## Prrc2b – Protein PRRC2B, Mus musculus [Q7TPM1]

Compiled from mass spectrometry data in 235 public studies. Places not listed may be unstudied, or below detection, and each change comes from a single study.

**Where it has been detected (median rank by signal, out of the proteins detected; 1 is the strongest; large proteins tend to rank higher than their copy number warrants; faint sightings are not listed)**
- ML-1 cells [rank 680 of 7000 (1 study)]
- induced regulatory T cells [rank 730 of 3800 (1 study)]
- B16-F10 cells [rank 1000 of 7400 (1 study)]
- MH22a cells [rank 980 of 6300 (1 study)]
- posterior presomitic mesoderm [rank 1400 of 7400 (1 study)]
- anterior presomitic mesoderm [rank 1500 of 7500 (1 study)]
- KP-1 cells [rank 1100 of 3600 (1 study)]
- cortical neurons (Mus musculus with West Nile virus) [rank 1200 of 4800 (1 study)]
- somites [rank 1600 of 7500 (1 study)]
- embryo head [rank 1600 of 7400 (1 study)]
- pancreas [rank 1800 of 7900 (1 study)]
- E0771 cells [rank 1600 of 6000 (1 study)]
- neocortex [rank 1500 of 5100 (1 study)]
- B16 cells [rank 1800 of 5600 (1 study)]
- head [rank 1800 of 5800 (1 study)]
- lung adenocarcinoma cells [rank 1800 of 5500 (1 study)]
- hepatocytes [rank 1900 of 5800 (2 studies, 1800 to 1900)]
- KPK cells [rank 1500 of 3700 (1 study)]
- embryo [rank 1900 of 5700 (1 study)]
- bone marrow inflammatory monocytes [rank 2200 of 6700 (1 study)]
- embryonic stem cells [rank 1900 of 5000 (21 studies, middle half 1600 to 2300)]
- blastocyst [rank 2000 of 5200 (2 studies, 1700 to 2200)]
- pluripotent stem cells [rank 2300 of 7000 (1 study)]
- Ba/F3 cells [rank 2000 of 4900 (1 study)]
- embryonic fibroblasts [rank 2400 of 6600 (16 studies, middle half 2000 to 2800)]
- spermatogonia [rank 2500 of 7300 (1 study)]
- podocytes [rank 2600 of 7400 (1 study)]
- Th17 cells [rank 2300 of 6000 (1 study)]
- blood progenitor cells [rank 2700 of 8300 (1 study)]
- testis [rank 2900 of 9600 (2 studies, 640 to 5200)]
- cortical neurons [rank 2300 of 5800 (6 studies, 300 to 4200)]
- Pfa1 cells [rank 2000 of 4100 (1 study)]
- NIH-3T3 cells [rank 2600 of 6800 (3 studies, 2000 to 3700)]
- thalamus [rank 3000 of 8800 (1 study)]
- heart [rank 2400 of 5400 (4 studies, 2000 to 4900)]
- NCU10K cells [rank 1900 of 3600 (1 study)]
- cardiac outflow tract [rank 2600 of 6200 (1 study)]
- spermatocytes [rank 2700 of 7000 (1 study)]
- embryonic cerebral cortex [rank 2600 of 6200 (2 studies, 2500 to 2700)]
- CGR8 cells [rank 2700 of 6000 (1 study)]
- Th2 cells [rank 2900 of 7200 (2 studies, 1800 to 4000)]
- striatum [rank 2800 of 6500 (3 studies, 2500 to 4000)]
- B cells [rank 3000 of 7500 (1 study)]
- gastruloids [rank 2500 of 5000 (1 study)]
- CD4+ T cells [rank 3100 of 7400 (2 studies, 2500 to 3700)]
- glomeruli [rank 3600 of 9700 (1 study)]
- intestinal crypts [rank 2300 of 4100 (1 study)]
- midbrain [rank 2600 of 5100 (1 study)]
- late 1-cell embryo [rank 2700 of 5200 (2 studies, 2500 to 2800)]
- dentate gyrus [rank 2500 of 4700 (1 study)]
- cerebral cortex [rank 3100 of 6700 (4 studies, 1900 to 3400)]
- activated CD4+ T cells [rank 2600 of 4800 (1 study)]
- MII oocytes [rank 2800 of 5200 (2 studies, 2600 to 2900)]
- primary neurons [rank 3700 of 9200 (1 study)]
- CD8+ T cells [rank 3200 of 6800 (8 studies, middle half 2800 to 3500)]
- CLU177 cells [rank 2600 of 4100 (1 study)]
- mIMCD-3 cells [rank 2800 of 5100 (2 studies, 2600 to 3100)]
- Neuro-2a cells [rank 3400 of 7200 (2 studies, 2300 to 4600)]
- MEF cells [rank 2900 of 5100 (1 study)]
- cortical GFP-negative cells [rank 2800 of 4700 (1 study)]
- pancreatic islets [rank 3700 of 8400 (3 studies, 2500 to 4800)]
- neuroblastoma tumor [rank 3700 of 8200 (2 studies, 3600 to 3800)]
- ovary [rank 3600 of 7900 (1 study)]
- preCFU-E bone marrow progenitors [rank 2700 of 4400 (1 study)]
- small cell lung cancer cells [rank 3100 of 5700 (1 study)]
- lung tumor [rank 2800 of 4400 (1 study)]
- reprogrammed hepatocytes [rank 2600 of 3800 (1 study)]
- tenocytes [rank 3300 of 6200 (1 study)]
- glomerulus [rank 3300 of 6300 (3 studies, 2500 to 3600)]
- brain [rank 3600 of 7400 (11 studies, middle half 2900 to 4200)]
- late 2-cell embryo [rank 3100 of 5200 (2 studies, 2700 to 3400)]
- hippocampus [rank 3400 of 6300 (10 studies, middle half 2700 to 3800)]
- prefrontal cortex [rank 3400 of 6200 (3 studies, 2900 to 4200)]
- primary myoblasts [rank 3100 of 5000 (2 studies, 2700 to 3400)]
- kidney medullary cells [rank 2800 of 4200 (1 study)]
- bEnd.3 cells [rank 3200 of 5300 (2 studies, 2900 to 3500)]
- forebrain excitatory neurons [rank 3000 of 4700 (1 study)]
- retinal progenitor cells [rank 3000 of 4700 (1 study)]
- muscle stem cells [rank 3700 of 6900 (1 study)]
- pancreatic epithelial cells [rank 3300 of 5400 (1 study)]
- fibroblasts [rank 3600 of 6400 (2 studies, 3000 to 4300)]
- skin fibroblasts [rank 3400 of 5400 (1 study)]
- activated B cells [rank 4000 of 7800 (2 studies, 3500 to 4600)]
- dorsal root ganglion [rank 4100 of 7900 (3 studies, 3200 to 4800)]
- cytotoxic T cells [rank 3800 of 6700 (2 studies, 2900 to 4700)]
- colon epithelial cells [rank 3900 of 6800 (3 studies, 2800 to 4600)]
- pericytes [rank 3300 of 5000 (1 study)]
- retina [rank 3800 of 6500 (4 studies, 2500 to 4700)]
- kidney [rank 3900 of 6800 (3 studies, 3700 to 4000)]
- pancreatic cancer cells [rank 4000 of 7100 (1 study)]
- LLC cells [rank 3500 of 5500 (1 study)]
- immortalized bone marrow-derived macrophages [rank 3600 of 5700 (2 studies, 2900 to 4300)]
- BV-2 cells [rank 3800 of 6100 (2 studies, 3500 to 4000)]
- kidney tubules [rank 3600 of 5600 (1 study)]
- liver [rank 3800 of 6000 (9 studies, middle half 3000 to 3900)]
- hepatoma cells [rank 4500 of 8600 (1 study)]
- cancer-associated fibroblasts [rank 3700 of 5500 (1 study)]
- C2C12 cells [rank 4200 of 7200 (1 study)]
- spinal cord neural stem cells [rank 3600 of 5400 (1 study)]
- hippocampal neurons [rank 4300 of 7300 (2 studies, 4200 to 4400)]
- cerebellum [rank 4100 of 6600 (3 studies, 3200 to 4400)]
- kidney glomerulus [rank 4900 of 8800 (1 study)]
- LM3 cells [rank 4000 of 5800 (1 study)]
- T cells [rank 4600 of 7400 (1 study)]
- MIN6 cells [rank 4900 of 8300 (1 study)]
- lung [rank 4600 of 7300 (6 studies, 3000 to 5900)]
- paw skin [rank 4700 of 6900 (2 studies, 4400 to 5000)]
- IMG microglial cells [rank 5100 of 8100 (1 study)]
- skeletal muscle [rank 5000 of 7500 (2 studies, 4400 to 5500)]

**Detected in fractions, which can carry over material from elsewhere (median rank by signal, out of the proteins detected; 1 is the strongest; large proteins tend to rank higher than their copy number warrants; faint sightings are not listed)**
- neocortex, 80S ribosomes [rank 480 of 2200 (1 study)]
- iKras PDAC cells, RNA-bound proteins (OOPS interface) [rank 520 of 2200 (1 study)]
- RAW264.7 cells, phagosomes [rank 750 of 2800 (1 study)]

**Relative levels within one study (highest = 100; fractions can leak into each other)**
- blastocyst 100, morula 62, 8-cell embryo 59, 4-cell embryo 51, down to late 2-cell embryo 40
- fractions of neural stem cells: cytosol 100, whole 52, nucleus 25

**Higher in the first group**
- LPS + IL-4 stimulation vs naive [primary B cells from mouse lymph nodes, activated in culture]: quantified only in LPS + IL-4 (n=3)
- activated vs naive [primary B cells from mouse lymph nodes]: 5.3-fold (n=3)
- LPS and IL-4 (24 h) vs naive [CD19+ B cells sorted from lymph nodes of adult C57BL/6 mice]: 4.9-fold (n=3)
- anti-CD40 (40 h) vs naive [B cells purified from lymph nodes of adult C57BL/6 mice]: 2.9-fold (n=3)
- anti-CD40 + IL-4 (40 h) vs naive [B cells purified from lymph nodes of adult C57BL/6 mice]: 11-fold (n=3)
- anti-IgM (40 h) vs naive [B cells purified from lymph nodes of adult C57BL/6 mice]: 8.5-fold (n=3)
- anti-IgM + anti-CD40 (40 h) vs naive [B cells purified from lymph nodes of adult C57BL/6 mice]: 12-fold (n=3); this study has 2 more such comparisons
- FOXO inhibitor vs none, both under mTOR inhibitor for 2 days [single pre-implantation mouse embryos]: 1.9-fold (n=5)
- FOXO inhibitor vs none, both under mTOR inhibitor for 5 days [single pre-implantation mouse embryos]: 2.3-fold (n=4)
- Compound 27 Elovl1 inhibitor (7 days) vs vehicle [membrane fraction of bone marrow cells from INR leukemic mice co-cultured with bone marrow endothelial cells]: 1.8-fold (n=3)
- CD3/CD28 activation for 24 h vs non-stimulated, empty vector [primary CD4+ T cells from mice transduced with an empty vector]: 1.9-fold (n=4)
- CD3/CD28 activation for 48 h vs non-stimulated, empty vector [primary CD4+ T cells from mice transduced with an empty vector]: 2.2-fold (n=4)
- CD3/CD28 stimulation for 48 h vs not stimulated, Foxk1 knockout [CD8+ T cells from wild-type mice]: 3.1-fold (n=4)
- hepatocyte Tsc1 knockout vs wild type [livers of adult female mice after 24 h fasting]: 1.4-fold (n=4)
- hepatocyte Tsc1 knockout with RagA GTP vs wild type [livers of adult female mice after 24 h fasting]: 1.5-fold (n=4)
- ERK inhibitor (24 h) vs DMSO [primary myoblasts isolated from mouse gastrocnemius muscle and expanded in culture]: 2.4-fold (n=3)
- Ypel5 conditional knockout vs wild type [sorted blood reticulocytes of mice]: 1.5-fold (n=3)
- early diplotene vs late pachytene spermatocytes [sorted male germ cells from mouse testis]: quantified only in Early diplotene (n=3)
- IL-1β and IL-23 (psoriatic) vs IL-7 alone (homeostatic) [in vitro-expanded IL-17-producing γδ T cells from mouse lymph nodes]: 1.6-fold (n=12)

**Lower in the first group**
- TLR9 ligand added vs none, in Rock1 knockout B cells stimulated with anti-IgM and anti-CD40 [splenic CD23+ B cells from mice, purified and stimulated in vitro]: 1.4-fold (n=4)
- quizartinib (24 h) vs untreated [mouse Ba/F3 cells expressing FLT3-ITD with the insertion in the juxtamembrane domain]: 1.8-fold (n=4)
- mTOR inhibitor (2 days) vs normal E4.5 [single pre-implantation mouse embryos]: 1.8-fold (n=5)
- 4 weeks vs 1 week of age [brain of C57BL/6J mice]: 1.5-fold (n=9)
- NMDA-induced chemical LTD vs untreated [primary cortical neurons cultured from E16.5 C57BL/6 mouse embryos]: 1.7-fold (n=4)
- CYLD-deficient vs wild-type, day 3 of reprogramming [mouse embryonic fibroblasts and early iPSC colonies during reprogramming with Yamanaka factors]: 2-fold (n=3)
- CYLD-deficient vs wild-type, day 4 of reprogramming [mouse embryonic fibroblasts and early iPSC colonies during reprogramming with Yamanaka factors]: 1.9-fold (n=3)
- day 3 vs day 0 of reprogramming, wild-type [mouse embryonic fibroblasts and early iPSC colonies during reprogramming with Yamanaka factors]: 2-fold (n=3)
- day 3 vs day 0 of reprogramming, CYLD-deficient [mouse embryonic fibroblasts and early iPSC colonies during reprogramming with Yamanaka factors]: 3.3-fold (n=3)
- 1.5 mM IMT (48 h) vs untreated control [mouse embryonic fibroblasts]: 1.5-fold (n=4)
- 24 h of epiblast-like cell induction vs untreated [mouse embryonic stem cells (E14TG2a) differentiated towards epiblast-like cells]: 1.7-fold (n=4)
- 48 h of epiblast-like cell induction vs untreated [mouse embryonic stem cells (E14TG2a) differentiated towards epiblast-like cells]: 2.3-fold (n=4)
- 72 h of epiblast-like cell induction vs untreated [mouse embryonic stem cells (E14TG2a) differentiated towards epiblast-like cells]: 2.7-fold (n=4)
- serum/LIF steady state vs 2iL ground state [mouse E14Tg2a embryonic stem cells]: 1.7-fold (n=3)
- epiblast-like stem cells (72 h) vs 2iL ground state [mouse E14Tg2a embryonic stem cells]: 2-fold (n=3)
- 2iL to serum/LIF for 3 days vs 2iL [mouse E14Tg2a embryonic stem cells]: 1.7-fold (n=3)
- 2iL to serum/LIF for 7 days vs 2iL [mouse E14Tg2a embryonic stem cells]: 2-fold (n=3); this study has 2 more such comparisons
- epiblast-like cells (48 h differentiation) vs naive embryonic stem cells, both wild type [epiblast-like cells differentiated for 48 h from mouse J1 embryonic stem cells vs naive mouse J1 embryonic stem cells cultured in 2i/LIF]: 1.9-fold (n=3)
- Slc33a1 knockout with empty vector vs Slc33a1 cDNA add-back [Slc33a1 knockout KPK mouse lung cancer cells]: 1.3-fold (n=3)
- Ndufs4 knockout vs non-targeting control [allograft tumors of mouse melanoma cells grown in C57BL/6 mice]: 1.4-fold (n=4)
- 24 h 2D culture of primary hepatocytes vs whole liver [primary hepatocytes isolated from liver of adult male C57BL/6NTac mice and 2D-cultured vs liver of adult male C57BL/6NTac mice]: 1.8-fold (n=8)
- IFN-γ activation vs resting [phagosomes isolated from RAW264.7 mouse macrophages]: 3.4-fold (n=3)
- zygotene vs leptotene spermatocytes [sorted male germ cells from mouse testis]: 9.5-fold (n=3)
- 4 weeks vs 1 week of age [spleen of C57BL/6J mice]: 1.7-fold (n=10)

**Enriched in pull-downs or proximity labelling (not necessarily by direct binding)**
- SMNDC1 pull-down vs control pull-down [alpha-TC1.6 mouse pancreatic alpha cells]: quantified only in SMNDC1 IP (n=2)
- SMNDC1 pull-down vs control pull-down [beta-TC3 mouse pancreatic beta cells]: quantified only in SMNDC1 IP (n=2)
- UV cross-linked vs non-cross-linked, R6/2 model [RNA-bound peptides from brain cells of 12-week-old wild-type and R6/2 Huntington's disease model mice]: quantified only in HD UV (n=5)
- Myc-BirA*-TRIM9 deltaRING pull-down vs Myc-BirA* alone [streptavidin pull-downs of biotinylated proteins from cultured mouse embryonic cortical neurons]: 3.9-fold (n=2)
- Myc-BirA*-TRIM67 deltaRING pull-down vs Myc-BirA* alone [streptavidin pull-downs of biotinylated proteins from cultured mouse embryonic cortical neurons]: 2.6-fold (n=2)
- Advillin-Cre TurboID vs Cre-negative control, both given biotin water [streptavidin pull-downs from L3-L5 dorsal root ganglia of adult mice fed biotin water]: 5.5-fold (n=8)
- BirA*-Roquin-1 pull-down vs BirA* alone [streptavidin pull-downs of BirA*-fusion proximity labeling in mouse embryonic fibroblasts (MEFs)]: 55-fold (n=4)
- BirA*-LSD1 pull-down vs BirA*-NLS, retinoic acid for 66 h [streptavidin pull-downs from mouse embryonic stem cells stably expressing BirA* fusion proteins]: 4.4-fold (n=4)
- FLAG-Eif4a2 isoform 1 pull-down vs empty FLAG vector [anti-FLAG pull-downs from Eif4a2-knockout mouse embryonic stem cells]: 45-fold (n=3)
- FLAG-Eif4a2 PTC pull-down vs empty FLAG vector [anti-FLAG pull-downs from Eif4a2-knockout mouse embryonic stem cells]: 3.1-fold (n=3)
- BRD2 (anti-mAID) pull-down vs IgG control [anti-mAID pull-downs from nuclear extracts of mouse embryonic stem cells with endogenous BRD2-mAID-V5]: quantified only in BRD2 pull-down (n=3)
- Homer1 intrabody-TurboID vs control TurboID [biotinylated proteins captured from hippocampal CA1 pyramidal neurons of mice]: 4.2-fold (n=4)
- BirA*-LPP proximity labelling vs BirA* alone [streptavidin pull-downs of biotinylated proteins from mouse im-PSC-C2 pancreatic fibroblasts]: 2.2-fold (n=3)
- BirA*-TRIP6 proximity labelling vs BirA* alone [streptavidin pull-downs of biotinylated proteins from mouse im-PSC-C2 pancreatic fibroblasts]: 18-fold (n=3)
- BirA*-p130Cas proximity labelling vs BirA* alone [streptavidin pull-downs of biotinylated proteins from mouse im-PSC-C2 pancreatic fibroblasts]: 4.1-fold (n=3)
- Anxa1-Cre APEX2 pull-down vs Cre-negative control, Lrrk2 G2019S vehicle [streptavidin pull-downs of APEX2-biotinylated proteins from the substantia nigra pars compacta of adult mice with Anxa1-Cre-targeted dopamine neurons]: quantified only in G2019S vehicle (n=3)

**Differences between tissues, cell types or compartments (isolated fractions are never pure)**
- GFP-positive interneurons vs GFP-negative cells, both sham [Mus musculus]: 5.1-fold higher (n=6)
- kidney vs brain [Mus musculus]: 1.4-fold lower (n=2)
- kidney vs liver, ZT4 [Mus musculus nuclear extract]: 1.6-fold higher (n=3)
- kidney vs liver, ZT7 [Mus musculus nuclear extract]: 1.6-fold higher (n=3)
- liver vs brain [Mus musculus]: 1.6-fold lower (n=2)
- nucleus vs whole cell input [mouse neural stem cells]: 2.1-fold lower (n=4)
- nucleus vs cytosol [mouse neural stem cells]: 3.7-fold lower (n=4)

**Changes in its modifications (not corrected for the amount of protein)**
- S1007 phosphorylation (Q7TPM1): 24 h of epiblast-like cell induction vs untreated [mouse embryonic stem cells (E14TG2a) differentiated towards epiblast-like cells]: 4.9-fold lower (n=4)
- S1007 phosphorylation (Q7TPM1): 72 h of epiblast-like cell induction vs untreated [mouse embryonic stem cells (E14TG2a) differentiated towards epiblast-like cells]: 9.2-fold lower (n=4)
- S1070 phosphorylation (Q7TPM1): norepinephrine (30 min) vs untreated [isolated pancreatic islets of mice]: 1.7-fold lower (n=3)
- S120 phosphorylation (Q7TPM1): 72 h of epiblast-like cell induction vs untreated [mouse embryonic stem cells (E14TG2a) differentiated towards epiblast-like cells]: quantified only in 0 min (n=4)
- S1469 phosphorylation (Q7TPM1): HBSS starvation (1 h) vs fed DMEM, in ULK1-re-expressing cells [ULK1/ULK2 double knockout mouse embryonic fibroblasts]: 1.9-fold lower (n=5)
- S1469 phosphorylation (Q7TPM1): 72 h of epiblast-like cell induction vs untreated [mouse embryonic stem cells (E14TG2a) differentiated towards epiblast-like cells]: 3.3-fold lower (n=4)
- S2155 phosphorylation (UID29219): 1 Gy X-rays vs unirradiated, 5 min after irradiation [mouse IB10 embryonic stem cells]: 1.5-fold lower (n=6)
- S226 phosphorylation (Q7TPM1): quizartinib (24 h) vs untreated [mouse Ba/F3 cells expressing FLT3-ITD with the insertion in the juxtamembrane domain]: 2.8-fold lower (n=4)
- S226 phosphorylation (Q7TPM1): 72 h of epiblast-like cell induction vs untreated [mouse embryonic stem cells (E14TG2a) differentiated towards epiblast-like cells]: 5.6-fold lower (n=4)
- S226 phosphorylation (Q7TPM1): etoposide (0.5 µM, 4 h) vs untreated [mouse embryonic stem cells grown in SILAC medium]: 1.7-fold lower (n=2)
- S226 phosphorylation (Q7TPM1): pilocarpine-induced status epilepticus vs mock treatment, both 4 h after, diazepam given to both [hippocampus of adult male C57BL/6N mice]: 1.3-fold higher (n=4)
- S226 phosphorylation (Q7TPM1): p38a deletion (4-hydroxytamoxifen) vs ethanol vehicle [mouse mammary tumour cells with a conditional p38a (Mapk14) allele, SILAC-labelled cultures, phosphopeptide-enriched]: 2.9-fold higher (n=7)
- S387 phosphorylation (Q7TPM1): 72 h of epiblast-like cell induction vs untreated [mouse embryonic stem cells (E14TG2a) differentiated towards epiblast-like cells]: 3.1-fold lower (n=4)
- S415 phosphorylation (Q7TPM1): insulin stimulation vs no insulin, both untreated [3T3-L1 adipocytes differentiated in culture from fibroblasts]: 2.9-fold higher (n=4)
- S415 phosphorylation (Q7TPM1): insulin (100 nM, 10 min) vs no insulin, in control cells [mouse 3T3-L1 adipocytes differentiated in culture]: 2.9-fold higher (n=6)
- S415 phosphorylation (Q7TPM1): insulin (100 nM, 10 min) vs no insulin, in dexamethasone-treated cells [mouse 3T3-L1 adipocytes differentiated in culture]: 2.4-fold higher (n=4)
- S415 phosphorylation (Q7TPM1): insulin (100 nM, 10 min) vs no insulin, in TNF-treated cells [mouse 3T3-L1 adipocytes differentiated in culture]: 2.7-fold higher (n=4)
- S415 phosphorylation (Q7TPM1): insulin (100 nM, 10 min) vs no insulin, in MPQ-treated cells [mouse 3T3-L1 adipocytes differentiated in culture]: 3.8-fold higher (n=4); this study has 3 more such comparisons
- S415 phosphorylation (Q7TPM1): ruxolitinib and EPO vs EPO alone, wild-type JAK2 [mouse Ba/F3 pro-B cells expressing JAK2]: quantified only in WT EPO (n=4)
- S415 phosphorylation (Q7TPM1): 72 h of epiblast-like cell induction vs untreated [mouse embryonic stem cells (E14TG2a) differentiated towards epiblast-like cells]: 6-fold lower (n=4)
- S415 phosphorylation (Q7TPM1): etoposide (0.5 µM, 4 h) vs untreated [mouse embryonic stem cells grown in SILAC medium]: 1.9-fold higher (n=2)
- S415 phosphorylation (Q7TPM1): 4OHT induction of cRAF-ErT2 (2 h) vs non-induced, both with DMSO [Erk1-knockout, Erk2-null mouse embryonic stem cells expressing analogue-sensitive Erk2 Q103A and inducible cRAF-ErT2]: 1.5-fold higher (n=3)
- S415 phosphorylation (Q7TPM1): day 3 vs day 1 after plating, Erk1 R84H [mouse NIH3T3 cell clones stably expressing human Erk1]: 11-fold lower (n=3)
- S415 phosphorylation (Q7TPM1): BVD-523 vs no inhibitor, wild-type Erk1, day 3 [mouse NIH3T3 cell clones stably expressing human Erk1]: 4.7-fold lower (n=3)
- S415 phosphorylation (Q7TPM1): BVD-523 vs no inhibitor, Erk1 R84S, day 3 [mouse NIH3T3 cell clones stably expressing human Erk1]: 9.4-fold lower (n=3)
- S415 phosphorylation (Q7TPM1): Fgfr2 lacking exon 18 overexpression vs GFP [mouse NMuMG mammary epithelial cells stably expressing the indicated construct]: 1.8-fold higher (n=4)
- S415 phosphorylation (Q7TPM1): Fgfr2 lacking exon 18 vs full-length Fgfr2 [mouse NMuMG mammary epithelial cells stably expressing the indicated construct]: 1.6-fold higher (n=4)
- S417 phosphorylation (Q7TPM1): 72 h of epiblast-like cell induction vs untreated [mouse embryonic stem cells (E14TG2a) differentiated towards epiblast-like cells]: quantified only in 0 min (n=4)
- S417 phosphorylation (Q7TPM1): 4OHT induction of cRAF-ErT2 (2 h) vs non-induced, both with DMSO [Erk1-knockout, Erk2-null mouse embryonic stem cells expressing analogue-sensitive Erk2 Q103A and inducible cRAF-ErT2]: 2.1-fold higher (n=3)
- S417 phosphorylation (Q7TPM1): pilocarpine-induced status epilepticus vs mock treatment, both 4 h after, diazepam given to both [hippocampus of adult male C57BL/6N mice]: 1.3-fold lower (n=4)
- S418 phosphorylation (Q7TPM1): 72 h of epiblast-like cell induction vs untreated [mouse embryonic stem cells (E14TG2a) differentiated towards epiblast-like cells]: 5.1-fold lower (n=4)
- S418 phosphorylation (Q7TPM1): 4OHT induction of cRAF-ErT2 (2 h) vs non-induced, both with DMSO [Erk1-knockout, Erk2-null mouse embryonic stem cells expressing analogue-sensitive Erk2 Q103A and inducible cRAF-ErT2]: 1.7-fold higher (n=3)
- S421 phosphorylation (Q7TPM1): 72 h of epiblast-like cell induction vs untreated [mouse embryonic stem cells (E14TG2a) differentiated towards epiblast-like cells]: 9.1-fold lower (n=4)
- S462 phosphorylation (Q7TPM1): high KCl (56 mM, 5 min) vs low KCl (5.6 mM, 5 min) [cultured hippocampal neurons from mouse embryos (DIV21)]: 1.9-fold higher (n=4)
- S462 phosphorylation (Q7TPM1): pilocarpine-induced status epilepticus vs mock treatment, both 4 h after, diazepam given to both [hippocampus of adult male C57BL/6N mice]: 1.4-fold lower (n=4)
- S479 phosphorylation (Q7TPM1): Fgfr2 lacking exon 18 overexpression vs GFP [mouse NMuMG mammary epithelial cells stably expressing the indicated construct]: 1.6-fold higher (n=4)
- S555 phosphorylation (Q7TPM1): insulin (100 nM, 10 min) vs no insulin, in MPQ-treated cells [mouse 3T3-L1 adipocytes differentiated in culture]: 1.6-fold higher (n=4)
- S555 phosphorylation (Q7TPM1): JAK2 V617F vs wild-type JAK2, both untreated [mouse Ba/F3 pro-B cells expressing JAK2]: 2.3-fold higher (n=4)
- S555 phosphorylation (Q7TPM1): MEK inhibitor vs DMSO [mouse Ba/F3 pro-B cells expressing JAK2 V617F]: quantified only in DMSO (n=4)
- S555 phosphorylation (Q7TPM1): Dp1Tyb (three Dyrk1a copies) vs Dp1Tyb with Dyrk1a reduced to two copies [embryonic hearts of E13.5 mice]: 1.4-fold higher (n=5)
- S555 phosphorylation (Q7TPM1): high KCl (56 mM, 5 min) vs low KCl (5.6 mM, 5 min) [cultured hippocampal neurons from mouse embryos (DIV21)]: 1.6-fold lower (n=4)
- S555 phosphorylation (Q7TPM1): pilocarpine-induced status epilepticus vs mock treatment, both 4 h after, diazepam given to both [hippocampus of adult male C57BL/6N mice]: 1.3-fold higher (n=4)
- S555 phosphorylation (Q7TPM1): pilocarpine-induced status epilepticus vs mock treatment, both 24 h after, diazepam given to both [hippocampus of adult male C57BL/6N mice]: 1.3-fold higher (n=4)
- S555 and/or S562 phosphorylation (Q7TPM1): 450 mOsm/l medium vs 350 mOsm/l control, both at 37 °C [quiescent primary lung fibroblasts from mice, grown to confluence in culture]: 1.5-fold lower (n=2)
- S562 phosphorylation (Q7TPM1): JAK2 V617F vs wild-type JAK2, both untreated [mouse Ba/F3 pro-B cells expressing JAK2]: 1.8-fold higher (n=4)
- S562 phosphorylation (Q7TPM1): quizartinib (24 h) vs untreated [mouse Ba/F3 cells expressing FLT3-ITD with the insertion in the juxtamembrane domain]: 2.1-fold lower (n=4)
- S562 phosphorylation (Q7TPM1): etoposide (0.5 µM, 4 h) vs untreated [mouse embryonic stem cells grown in SILAC medium]: 1.5-fold lower (n=2)
- S621 phosphorylation (Q7TPM1): chronic insulin vs untreated, both insulin-stimulated [mouse 3T3-L1 adipocytes differentiated in culture]: 1.6-fold higher (n=4)
- S621 phosphorylation (Q7TPM1): TNF vs untreated, both insulin-stimulated [mouse 3T3-L1 adipocytes differentiated in culture]: 1.6-fold higher (n=4)
- S621 phosphorylation (Q7TPM1): ruxolitinib and EPO vs EPO alone, wild-type JAK2 [mouse Ba/F3 pro-B cells expressing JAK2]: 1.5-fold higher (n=4)
- S621 phosphorylation (Q7TPM1): 72 h of epiblast-like cell induction vs untreated [mouse embryonic stem cells (E14TG2a) differentiated towards epiblast-like cells]: 3.4-fold lower (n=4)
- S621 phosphorylation (Q7TPM1): 450 mOsm/l medium vs 350 mOsm/l control, both at 37 °C [quiescent primary lung fibroblasts from mice, grown to confluence in culture]: 1.8-fold lower (n=2)
- S762 phosphorylation (Q7TPM1): etoposide (0.5 µM, 4 h) vs untreated [mouse embryonic stem cells grown in SILAC medium]: 2.5-fold lower (n=2)
- S793 phosphorylation (Q7TPM1): chronic insulin vs untreated, both insulin-stimulated [mouse 3T3-L1 adipocytes differentiated in culture]: 1.9-fold higher (n=4)
- S793 phosphorylation (Q7TPM1): TNF vs untreated, both insulin-stimulated [mouse 3T3-L1 adipocytes differentiated in culture]: 1.7-fold higher (n=4)
- S793 phosphorylation (Q7TPM1): TNF vs untreated, both unstimulated [mouse 3T3-L1 adipocytes differentiated in culture]: 1.8-fold higher (n=4)
- S793 phosphorylation (Q7TPM1): quizartinib (24 h) vs untreated [mouse Ba/F3 cells expressing FLT3-ITD with the insertion in the juxtamembrane domain]: 2.2-fold lower (n=4)
- S793 phosphorylation (Q7TPM1): 72 h of epiblast-like cell induction vs untreated [mouse embryonic stem cells (E14TG2a) differentiated towards epiblast-like cells]: 3.2-fold lower (n=4)
- S793 phosphorylation (Q7TPM1): p38a deletion (4-hydroxytamoxifen) vs ethanol vehicle [mouse mammary tumour cells with a conditional p38a (Mapk14) allele, SILAC-labelled cultures, phosphopeptide-enriched]: 2.1-fold higher (n=7)
- S806 phosphorylation (Q7TPM1): 72 h of epiblast-like cell induction vs untreated [mouse embryonic stem cells (E14TG2a) differentiated towards epiblast-like cells]: 4.5-fold lower (n=4)
- S806 phosphorylation (Q7TPM1): day 3 vs day 1 after plating, Erk1 R84S [mouse NIH3T3 cell clones stably expressing human Erk1]: 2.9-fold lower (n=3)
- S817 phosphorylation (Q7TPM1): high KCl (56 mM, 5 min) vs low KCl (5.6 mM, 5 min) [cultured hippocampal neurons from mouse embryos (DIV21)]: 1.4-fold higher (n=4)
- S999 phosphorylation (Q7TPM1): TrkC D240A;D242A knock-in vs wild type [cortex of 4-6 week-old mice]: 1.4-fold lower (n=4)
- T823 phosphorylation (Q7TPM1): high KCl (56 mM, 5 min) vs low KCl (5.6 mM, 5 min) [cultured hippocampal neurons from mouse embryos (DIV21)]: 1.5-fold lower (n=4)
- T823 phosphorylation (Q7TPM1): Fgfr2 lacking exon 18 vs full-length Fgfr2 [mouse NMuMG mammary epithelial cells stably expressing the indicated construct]: quantified only in Fgfr2-dE18 (n=4)